Title: Replication factor C large subunit (rfcL) in Pyrococcus furiosus

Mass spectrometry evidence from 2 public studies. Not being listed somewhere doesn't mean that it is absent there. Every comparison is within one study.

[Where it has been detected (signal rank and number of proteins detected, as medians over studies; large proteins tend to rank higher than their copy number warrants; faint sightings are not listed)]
* cultured cells; no. 78 of 720 (1 study)

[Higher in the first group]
* severe heat shock (1 h) vs control — Pyrococcus furiosus DSM 3638 cells — 1.6× (n=2)
* severe heat shock (2 h) vs control — Pyrococcus furiosus DSM 3638 cells — 1.5× (n=2)
* severe heat shock (3 h) vs control — Pyrococcus furiosus DSM 3638 cells — 2.1× (n=2)